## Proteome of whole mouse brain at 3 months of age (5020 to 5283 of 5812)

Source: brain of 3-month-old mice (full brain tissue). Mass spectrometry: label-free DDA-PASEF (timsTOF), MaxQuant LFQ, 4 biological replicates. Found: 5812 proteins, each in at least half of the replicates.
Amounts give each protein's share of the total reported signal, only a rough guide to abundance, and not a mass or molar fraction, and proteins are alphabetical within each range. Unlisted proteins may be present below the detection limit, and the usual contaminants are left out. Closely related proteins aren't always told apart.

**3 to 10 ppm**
{"Gene": "2410002F23Rik", "Protein name": "RIKEN cDNA 2410002F23 gene"}
{"Gene": "Aagab", "Protein name": "Alpha- and gamma-adaptin-binding protein p34"}
{"Gene": "Aar2", "Protein name": "Protein AAR2 homolog"}
{"Gene": "Acad11", "Protein name": "Acyl-CoA dehydrogenase family member 11"}
{"Gene": "Ago3", "Protein name": "Protein argonaute-3"}
{"Gene": "Agtpbp1", "Protein name": "Cytosolic carboxypeptidase 1"}
{"Gene": "Akr1c14", "Protein name": "3-alpha-hydroxysteroid dehydrogenase type 1"}
{"Gene": "Amz2", "Protein name": "Archaemetzincin-2"}
{"Gene": "Anapc7", "Protein name": "Anaphase-promoting complex subunit 7"}
{"Gene": "Ankrd13a", "Protein name": "Ankyrin repeat domain-containing protein 13A"}
{"Gene": "Ankrd34b", "Protein name": "Ankyrin repeat domain-containing protein 34B"}
{"Gene": "Arap1", "Protein name": "Arf-GAP with Rho-GAP domain, ANK repeat and PH domain-containing protein 1"}
{"Gene": "Arhgef10l", "Protein name": "Rho guanine nucleotide exchange factor 10-like protein"}
{"Gene": "Asic2", "Protein name": "Acid-sensing ion channel 2"}
{"Gene": "Atg4c", "Protein name": "Cysteine protease ATG4C"}
{"Gene": "Aup1", "Protein name": "Lipid droplet-regulating VLDL assembly factor AUP1"}
{"Gene": "Bccip", "Protein name": "BRCA2 and CDKN1A-interacting protein"}
{"Gene": "Bin2", "Protein name": "Bridging integrator 2"}
{"Gene": "Bloc1s1", "Protein name": "Biogenesis of lysosome-related organelles complex 1 subunit 1"}
{"Gene": "Calcrl", "Protein name": "Calcitonin gene-related peptide type 1 receptor"}
{"Gene": "Capg", "Protein name": "Macrophage-capping protein"}
{"Gene": "Ccdc124", "Protein name": "Coiled-coil domain-containing protein 124"}
{"Gene": "Ccnk", "Protein name": "Cyclin-K"}
{"Gene": "Ccs", "Protein name": "Copper chaperone for superoxide dismutase"}
{"Gene": "Cdc27", "Protein name": "Cell division cycle protein 27 homolog"}
{"Gene": "Cggbp1", "Protein name": "CGG triplet repeat-binding protein 1"}
{"Gene": "Cgnl1", "Protein name": "Cingulin-like protein 1"}
{"Gene": "Chrm3", "Protein name": "Muscarinic acetylcholine receptor M3"}
{"Gene": "Cog1", "Protein name": "Conserved oligomeric Golgi complex subunit 1"}
{"Gene": "Cog4", "Protein name": "Conserved oligomeric Golgi complex subunit 4"}
{"Gene": "Col6a1", "Protein name": "Collagen alpha-1(VI) chain"}
{"Gene": "Col6a2", "Protein name": "Collagen alpha-2(VI) chain"}
{"Gene": "Commd2", "Protein name": "COMM domain-containing protein 2"}
{"Gene": "Cp", "Protein name": "Ceruloplasmin"}
{"Gene": "Creb1/Atf1", "Protein name": "Cyclic AMP-responsive element-binding protein 1"}
{"Gene": "Crybb1", "Protein name": "Beta-crystallin B1"}
{"Gene": "Csnk1e", "Protein name": "Casein kinase I isoform epsilon"}
{"Gene": "Cstf1", "Protein name": "Cleavage stimulation factor subunit 1"}
{"Gene": "Cstf2t", "Protein name": "Cleavage stimulation factor subunit 2 tau variant"}
{"Gene": "Ctr9", "Protein name": "RNA polymerase-associated protein CTR9 homolog"}
{"Gene": "Cybc1", "Protein name": "Cytochrome b-245 chaperone 1"}
{"Gene": "Dact3", "Protein name": "Dapper homolog 3"}
{"Gene": "Dapk3", "Protein name": "Death-associated protein kinase 3"}
{"Gene": "Dgat1", "Protein name": "Diacylglycerol O-acyltransferase 1"}
{"Gene": "Dhx38", "Protein name": "Pre-mRNA-splicing factor ATP-dependent RNA helicase PRP16"}
{"Gene": "Dis3", "Protein name": "Exosome complex exonuclease RRP44"}
{"Gene": "Dnajc2", "Protein name": "DnaJ homolog subfamily C member 2"}
{"Gene": "Dnmt1", "Protein name": "DNA (cytosine-5)-methyltransferase 1"}
{"Gene": "Dolk", "Protein name": "Dolichol kinase"}
{"Gene": "Dolpp1", "Protein name": "Dolichyldiphosphatase 1"}
{"Gene": "Dvl1", "Protein name": "Segment polarity protein dishevelled homolog DVL-1"}
{"Gene": "Dync2h1", "Protein name": "Cytoplasmic dynein 2 heavy chain 1"}
{"Gene": "Ears2", "Protein name": "Nondiscriminating glutamyl-tRNA synthetase EARS2, mitochondrial"}
{"Gene": "Eif4enif1", "Protein name": "Eukaryotic translation initiation factor 4E transporter"}
{"Gene": "Entpd5", "Protein name": "Ectonucleoside triphosphate diphosphohydrolase 5"}
{"Gene": "Ergic3", "Protein name": "Endoplasmic reticulum-Golgi intermediate compartment protein 3"}
{"Gene": "Esam", "Protein name": "Endothelial cell-selective adhesion molecule"}
{"Gene": "Exosc2", "Protein name": "Exosome complex component RRP4"}
{"Gene": "Exosc4", "Protein name": "Exosome complex component RRP41"}
{"Gene": "Exosc7", "Protein name": "Exosome complex exonuclease RRP42"}
{"Gene": "Extl3", "Protein name": "Exostosin-like 3"}
{"Gene": "Fam13c", "Protein name": "Protein FAM13C"}
{"Gene": "Fam174a", "Protein name": "Membrane protein FAM174A"}
{"Gene": "Fam217b", "Protein name": "Family with sequence similarity 217, member B"}
{"Gene": "Fchsd2", "Protein name": "F-BAR and double SH3 domains protein 2"}
{"Gene": "Fdft1", "Protein name": "Squalene synthase"}
{"Gene": "Fer", "Protein name": "Tyrosine-protein kinase Fer"}
{"Gene": "Fgd4", "Protein name": "FYVE, RhoGEF and PH domain-containing protein 4"}
{"Gene": "Frmpd4", "Protein name": "FERM and PDZ domain-containing protein 4"}
{"Gene": "Gas2", "Protein name": "Growth arrest-specific protein 2"}
{"Gene": "Gbp9", "Protein name": "Guanylate-binding protein 9"}
{"Gene": "Ghdc", "Protein name": "GH3 domain-containing protein"}
{"Gene": "Gigyf1", "Protein name": "GRB10-interacting GYF protein 1"}
{"Gene": "Gjb1", "Protein name": "Gap junction beta-1 protein"}
{"Gene": "Glrx2", "Protein name": "Glutaredoxin-2, mitochondrial"}
{"Gene": "Gls2", "Protein name": "Glutaminase liver isoform, mitochondrial"}
{"Gene": "Gne", "Protein name": "Bifunctional UDP-N-acetylglucosamine 2-epimerase/N-acetylmannosamine kinase"}
{"Gene": "Gpat4", "Protein name": "Glycerol-3-phosphate acyltransferase 4"}
{"Gene": "Gpc4", "Protein name": "Glypican-4"}
{"Gene": "Gpc5", "Protein name": "Glypican-5"}
{"Gene": "Gprasp1", "Protein name": "G-protein coupled receptor-associated sorting protein 1"}
{"Gene": "Grb10", "Protein name": "Growth factor receptor-bound protein 10"}
{"Gene": "Gtf3c1", "Protein name": "General transcription factor 3C polypeptide 1"}
{"Gene": "Gtf3c2", "Protein name": "General transcription factor 3C polypeptide 2"}
{"Gene": "Gtf3c4", "Protein name": "General transcription factor 3C polypeptide 4"}
{"Gene": "H2-L", "Protein name": "H-2 class I histocompatibility antigen, L-D alpha chain"}
{"Gene": "Hcls1", "Protein name": "Hematopoietic lineage cell-specific protein"}
{"Gene": "Hcn4", "Protein name": "Potassium/sodium hyperpolarization-activated cyclic nucleotide-gated channel 4"}
{"Gene": "Hdac1", "Protein name": "Histone deacetylase 1"}
{"Gene": "Hdac5", "Protein name": "Histone deacetylase 5"}
{"Gene": "Hexim1", "Protein name": "Protein HEXIM1"}
{"Gene": "Hk2", "Protein name": "Hexokinase-2"}
{"Gene": "Hmbs", "Protein name": "Porphobilinogen deaminase"}
{"Gene": "Hsd17b7", "Protein name": "3-keto-steroid reductase/17-beta-hydroxysteroid dehydrogenase 7"}
{"Gene": "Ifit3", "Protein name": "Interferon-induced protein with tetratricopeptide repeats 3"}
{"Gene": "Igf1r", "Protein name": "Insulin-like growth factor 1 receptor"}
{"Gene": "Il33", "Protein name": "Interleukin-33"}
{"Gene": "IntS13", "Protein name": "Integrator complex subunit 13"}
{"Gene": "Ints3", "Protein name": "Integrator complex subunit 3"}
{"Gene": "Ints7", "Protein name": "Integrator complex subunit 7"}
{"Gene": "Irgm1", "Protein name": "Immunity-related GTPase family M protein 1"}
{"Gene": "Itpr3", "Protein name": "Inositol 1,4,5-trisphosphate-gated calcium channel ITPR3"}
{"Gene": "Jakmip1", "Protein name": "Janus kinase and microtubule-interacting protein 1"}
{"Gene": "Jmy", "Protein name": "Junction-mediating and -regulatory protein"}
{"Gene": "Kctd4", "Protein name": "BTB/POZ domain-containing protein KCTD4"}
{"Gene": "Kif21b", "Protein name": "Kinesin-like protein KIF21B"}
{"Gene": "Kirrel3", "Protein name": "Kin of IRRE-like protein 3"}
{"Gene": "Lbr", "Protein name": "Delta(14)-sterol reductase LBR"}
{"Gene": "Leo1", "Protein name": "RNA polymerase-associated protein LEO1"}
{"Gene": "Lipa", "Protein name": "Lysosomal acid lipase/cholesteryl ester hydrolase"}
{"Gene": "Lipt1", "Protein name": "Lipoyl amidotransferase LIPT1, mitochondrial"}
{"Gene": "Lmf2", "Protein name": "Lipase maturation factor 2"}
{"Gene": "Lpcat2", "Protein name": "Lysophosphatidylcholine acyltransferase 2"}
{"Gene": "Lpin2", "Protein name": "Phosphatidate phosphatase LPIN2"}
{"Gene": "Lrfn4", "Protein name": "Leucine-rich repeat and fibronectin type-III domain-containing protein 4"}
{"Gene": "Lrig1", "Protein name": "Leucine-rich repeats and immunoglobulin-like domains protein 1"}
{"Gene": "Lrrfip2", "Protein name": "Leucine-rich repeat flightless-interacting protein 2"}
{"Gene": "Lrrn1", "Protein name": "Leucine-rich repeat neuronal protein 1"}
{"Gene": "Lrrtm1", "Protein name": "Leucine-rich repeat transmembrane neuronal protein 1"}
{"Gene": "Lsm1", "Protein name": "U6 snRNA-associated Sm-like protein LSm1"}
{"Gene": "Ltn1", "Protein name": "E3 ubiquitin-protein ligase listerin"}
{"Gene": "Lyn", "Protein name": "Tyrosine-protein kinase Lyn"}
{"Gene": "Mad1l1", "Protein name": "Mitotic spindle assembly checkpoint protein MAD1"}
{"Gene": "Maged1", "Protein name": "Melanoma-associated antigen D1"}
{"Gene": "Manba", "Protein name": "Beta-mannosidase"}
{"Gene": "Mapk11", "Protein name": "Mitogen-activated protein kinase 11"}
{"Gene": "Mboat2", "Protein name": "Membrane-bound glycerophospholipid O-acyltransferase 2"}
{"Gene": "Mcur1", "Protein name": "Mitochondrial calcium uniporter regulator 1"}
{"Gene": "Mdga2", "Protein name": "MAM domain-containing glycosylphosphatidylinositol anchor protein 2"}
{"Gene": "Mef2d", "Protein name": "Myocyte-specific enhancer factor 2D"}
{"Gene": "Men1", "Protein name": "Menin"}
{"Gene": "Mfap1b/Mfap1a", "Protein name": "Microfibrillar-associated protein 1B"}
{"Gene": "Mon1a", "Protein name": "Vacuolar fusion protein MON1 homolog A"}
{"Gene": "Morf4l1", "Protein name": "Mortality factor 4-like protein 1"}
{"Gene": "Mrpl22", "Protein name": "Large ribosomal subunit protein uL22m"}
{"Gene": "Msh6", "Protein name": "DNA mismatch repair protein Msh6"}
{"Gene": "Myl9", "Protein name": "Myosin regulatory light polypeptide 9"}
{"Gene": "Myo9a", "Protein name": "Unconventional myosin-IXa"}
{"Gene": "Nelfb", "Protein name": "Negative elongation factor B"}
{"Gene": "Nelfe", "Protein name": "Negative elongation factor E"}
{"Gene": "Nemf", "Protein name": "Ribosome quality control complex subunit NEMF"}
{"Gene": "Nf2", "Protein name": "Merlin"}
{"Gene": "Nfib", "Protein name": "Nuclear factor 1 B-type"}
{"Gene": "Ngb", "Protein name": "Neuroglobin"}
{"Gene": "Nme7", "Protein name": "Nucleoside diphosphate kinase homolog 7"}
{"Gene": "Nol7", "Protein name": "U3 small nucleolar RNA-associated protein NOL7"}
{"Gene": "Npepl1", "Protein name": "Probable aminopeptidase NPEPL1"}
{"Gene": "Nrip3", "Protein name": "Nuclear receptor-interacting protein 3"}
{"Gene": "Nts", "Protein name": "Neurotensin/neuromedin N"}
{"Gene": "Nudt4", "Protein name": "Diphosphoinositol polyphosphate phosphohydrolase 2"}
{"Gene": "Nup43", "Protein name": "Nucleoporin Nup43"}
{"Gene": "Nup58", "Protein name": "Nucleoporin p58/p45"}
{"Gene": "Nxn", "Protein name": "Nucleoredoxin"}
{"Gene": "Os9", "Protein name": "Protein OS-9"}
{"Gene": "P4ha1", "Protein name": "Prolyl 4-hydroxylase subunit alpha-1"}
{"Gene": "Paqr4", "Protein name": "Progestin and adipoQ receptor family member 4"}
{"Gene": "Pcdhac2", "Protein name": "Protocadherin alpha C2"}
{"Gene": "Pcm1", "Protein name": "Pericentriolar material 1 protein"}
{"Gene": "Pdcl3", "Protein name": "Phosducin-like protein 3"}
{"Gene": "Peak1", "Protein name": "Inactive tyrosine-protein kinase PEAK1"}
{"Gene": "Phax", "Protein name": "Phosphorylated adapter RNA export protein"}
{"Gene": "Pja2", "Protein name": "E3 ubiquitin-protein ligase Praja-2"}
{"Gene": "Pkn2", "Protein name": "Serine/threonine-protein kinase N2"}
{"Gene": "Pla2g6", "Protein name": "85/88 kDa calcium-independent phospholipase A2"}
{"Gene": "Pltp", "Protein name": "Phospholipid transfer protein"}
{"Gene": "Plxdc2", "Protein name": "Plexin domain-containing protein 2"}
{"Gene": "Pon3", "Protein name": "Serum paraoxonase/lactonase 3"}
{"Gene": "Ppcdc", "Protein name": "Phosphopantothenoylcysteine decarboxylase"}
{"Gene": "Ppig", "Protein name": "Peptidyl-prolyl cis-trans isomerase G"}
{"Gene": "Ppp1r14c", "Protein name": "Protein phosphatase 1 regulatory subunit 14C"}
{"Gene": "Ppp1r3g", "Protein name": "Protein phosphatase 1 regulatory subunit 3G"}
{"Gene": "Prkch", "Protein name": "Protein kinase C eta type"}
{"Gene": "Prkcz", "Protein name": "Protein kinase C zeta type"}
{"Gene": "Prmt3", "Protein name": "Protein arginine N-methyltransferase 3"}
{"Gene": "Prpf3", "Protein name": "U4/U6 small nuclear ribonucleoprotein Prp3"}
{"Gene": "Prpf38a", "Protein name": "Pre-mRNA-splicing factor 38A"}
{"Gene": "Psmd10", "Protein name": "26S proteasome non-ATPase regulatory subunit 10"}
{"Gene": "Ptbp3", "Protein name": "Polypyrimidine tract-binding protein 3"}
{"Gene": "Ptgfrn", "Protein name": "Prostaglandin F2 receptor negative regulator"}
{"Gene": "Ptpn2", "Protein name": "Tyrosine-protein phosphatase non-receptor type 2"}
{"Gene": "Pum2", "Protein name": "Pumilio homolog 2"}
{"Gene": "Pxk", "Protein name": "PX domain-containing protein kinase-like protein"}
{"Gene": "Pym1", "Protein name": "Partner of Y14 and mago"}
{"Gene": "Q8BGK9", "Protein name": "Uncharacterized protein C3orf18 homolog"}
{"Gene": "Qtrt1", "Protein name": "Queuine tRNA-ribosyltransferase catalytic subunit 1"}
{"Gene": "Rab33a", "Protein name": "Ras-related protein Rab-33A"}
{"Gene": "Ranbp10", "Protein name": "Ran-binding protein 10"}
{"Gene": "Rbck1", "Protein name": "RanBP-type and C3HC4-type zinc finger-containing protein 1"}
{"Gene": "Rbm15", "Protein name": "RNA-binding protein 15"}
{"Gene": "Rbm22", "Protein name": "Pre-mRNA-splicing factor RBM22"}
{"Gene": "Renbp", "Protein name": "N-acylglucosamine 2-epimerase"}
{"Gene": "Retreg1", "Protein name": "Reticulophagy regulator 1"}
{"Gene": "Rgma", "Protein name": "Repulsive guidance molecule A"}
{"Gene": "Rhbdd2", "Protein name": "Rhomboid domain-containing protein 2"}
{"Gene": "Rnf20", "Protein name": "E3 ubiquitin-protein ligase BRE1A"}
{"Gene": "Rnf31", "Protein name": "E3 ubiquitin-protein ligase RNF31"}
{"Gene": "Rpl36a", "Protein name": "Large ribosomal subunit protein eL42"}
{"Gene": "Rprd2", "Protein name": "Regulation of nuclear pre-mRNA domain-containing protein 2"}
{"Gene": "Rragd", "Protein name": "Ras-related GTP-binding protein D"}
{"Gene": "Rtl8b", "Protein name": "CAAX box 1 homolog A (Human)"}
{"Gene": "Rtn2", "Protein name": "Reticulon-2"}
{"Gene": "Rtn4r", "Protein name": "Reticulon-4 receptor"}
{"Gene": "Rybp", "Protein name": "RING1 and YY1-binding protein"}
{"Gene": "Safb2", "Protein name": "Scaffold attachment factor B2"}
{"Gene": "Scaper", "Protein name": "S phase cyclin A-associated protein in the ER"}
{"Gene": "Scpep1", "Protein name": "Retinoid-inducible serine carboxypeptidase"}
{"Gene": "Sec14l1", "Protein name": "SEC14-like protein 1"}
{"Gene": "Sec24a", "Protein name": "Protein transport protein Sec24A"}
{"Gene": "Serac1", "Protein name": "Protein SERAC1"}
{"Gene": "Serpina1c/Serpina1a", "Protein name": "Alpha-1-antitrypsin 1-3"}
{"Gene": "Slc25a32", "Protein name": "Solute carrier family 25 member 32"}
{"Gene": "Slc25a36", "Protein name": "Solute carrier family 25 member 36"}
{"Gene": "Slc33a1", "Protein name": "Acetyl-coenzyme A transporter 1"}
{"Gene": "Slitrk3", "Protein name": "SLIT and NTRK-like protein 3"}
{"Gene": "Snrpe", "Protein name": "Small nuclear ribonucleoprotein E"}
{"Gene": "Snx18", "Protein name": "Sorting nexin-18"}
{"Gene": "Sod3", "Protein name": "Extracellular superoxide dismutase [Cu-Zn]"}
{"Gene": "Sorcs1", "Protein name": "VPS10 domain-containing receptor SorCS1"}
{"Gene": "Srek1", "Protein name": "Splicing regulatory glutamine/lysine-rich protein 1"}
{"Gene": "Srp19", "Protein name": "Signal recognition particle 19 kDa protein"}
{"Gene": "Ssbp2/Ssbp3", "Protein name": "Single-stranded DNA-binding protein 2"}
{"Gene": "Stag2", "Protein name": "Cohesin subunit SA-2"}
{"Gene": "Stk38", "Protein name": "Serine/threonine-protein kinase 38"}
{"Gene": "Sts", "Protein name": "Steryl-sulfatase"}
{"Gene": "Stx2", "Protein name": "Syntaxin-2"}
{"Gene": "Sumf2", "Protein name": "Inactive C-alpha-formylglycine-generating enzyme 2"}
{"Gene": "Synpo2", "Protein name": "Synaptopodin-2"}
{"Gene": "Tafa1", "Protein name": "Chemokine-like protein TAFA-1"}
{"Gene": "Terf2", "Protein name": "Telomeric repeat-binding factor 2"}
{"Gene": "Tex264", "Protein name": "Testis-expressed protein 264 homolog"}
{"Gene": "Tfeb", "Protein name": "Transcription factor EB"}
{"Gene": "Tha1", "Protein name": "L-threonine aldolase"}
{"Gene": "Thumpd3", "Protein name": "tRNA (guanine(6)-N(2))-methyltransferase THUMP3"}
{"Gene": "Tmcc3", "Protein name": "Transmembrane and coiled-coil domain protein 3"}
{"Gene": "Tmem121b", "Protein name": "Transmembrane protein 121B"}
{"Gene": "Tmem178a", "Protein name": "Transmembrane protein 178A"}
{"Gene": "Tmem186", "Protein name": "Transmembrane protein 186"}
{"Gene": "Tmem214", "Protein name": "Transmembrane protein 214"}
{"Gene": "Tmem229a", "Protein name": "Transmembrane protein 229A"}
{"Gene": "Tmem230", "Protein name": "Transmembrane protein 230"}
{"Gene": "Tmem245", "Protein name": "Transmembrane protein 245"}
{"Gene": "Tmem94", "Protein name": "Transmembrane protein 94"}
{"Gene": "Top3b", "Protein name": "DNA topoisomerase 3-beta-1"}
{"Gene": "Tp53rkb", "Protein name": "EKC/KEOPS complex subunit Tp53rkb"}
{"Gene": "Tprn", "Protein name": "Taperin"}
{"Gene": "Tssc4", "Protein name": "U5 small nuclear ribonucleoprotein TSSC4"}
{"Gene": "Tubgcp4", "Protein name": "Gamma-tubulin complex component 4"}
{"Gene": "Tut1", "Protein name": "Speckle targeted PIP5K1A-regulated poly(A) polymerase"}
{"Gene": "U2af1l4", "Protein name": "Splicing factor U2AF 26 kDa subunit"}
{"Gene": "Ube2g2", "Protein name": "Ubiquitin-conjugating enzyme E2 G2"}
{"Gene": "Uevld", "Protein name": "Ubiquitin-conjugating enzyme E2 variant 3"}
{"Gene": "Usp22", "Protein name": "Ubiquitin carboxyl-terminal hydrolase 22"}
{"Gene": "Wwp1", "Protein name": "NEDD4-like E3 ubiquitin-protein ligase WWP1"}
{"Gene": "Xpnpep3", "Protein name": "Xaa-Pro aminopeptidase 3"}
{"Gene": "Xpo6", "Protein name": "Exportin-6"}
{"Gene": "Xpr1", "Protein name": "Solute carrier family 53 member 1"}
{"Gene": "Ybx3", "Protein name": "Y-box-binding protein 3"}
{"Gene": "Yif1b", "Protein name": "Protein YIF1B"}
{"Gene": "Zc3h14", "Protein name": "Zinc finger CCCH domain-containing protein 14"}
{"Gene": "Zc3hc1", "Protein name": "Zinc finger C3HC-type protein 1"}
{"Gene": "Zdhhc20", "Protein name": "Palmitoyltransferase ZDHHC20"}
{"Gene": "Zfyve21", "Protein name": "Zinc finger FYVE domain-containing protein 21"}
{"Gene": "Zfyve27", "Protein name": "Protrudin"}
{"Gene": "Zmynd8", "Protein name": "Zinc finger, MYND-type containing 8"}